COL6A1 – Collagen type VI alpha 1 chain, Equus caballus

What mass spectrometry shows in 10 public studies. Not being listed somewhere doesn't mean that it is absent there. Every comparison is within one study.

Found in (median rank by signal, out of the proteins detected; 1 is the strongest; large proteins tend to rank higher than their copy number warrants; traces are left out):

- deep digital flexor tendon	#12 of 3900 (1 study)
- superficial digital flexor tendon	#14 of 4600 (1 study)
- common digital extensor tendon	#16 of 3800 (1 study)
- articular cartilage	#22 of 3000 (1 study)
- dental pulp	#23 of 880 (1 study)
- right ventricle	#260 of 4600 (1 study)
- myofibroblasts	#240 of 3200 (1 study)
- left atrium	#470 of 3100 (3 studies, 280 to 670)
- endometrium	#450 of 2000 (1 study)
- right atrium	#670 of 3900 (2 studies, 370 to 980)
- left ventricle	#680 of 3600 (2 studies, 290 to 1100)

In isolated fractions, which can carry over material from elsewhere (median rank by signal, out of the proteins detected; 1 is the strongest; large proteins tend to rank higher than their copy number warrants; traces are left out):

- myofibroblasts, culture medium	#12 of 610 (1 study)
- co-culture, culture medium	#14 of 600 (1 study)
- endometrial mesenchymal stem cells, culture medium	#9 of 230 (1 study)
- superficial digital flexor tendon, fascicles	#13 of 230 (1 study)
- superficial digital flexor tendon, interfascicular matrix	#29 of 370 (1 study)
- blood plasma, depleted of abundant proteins	#210 of 930 (1 study)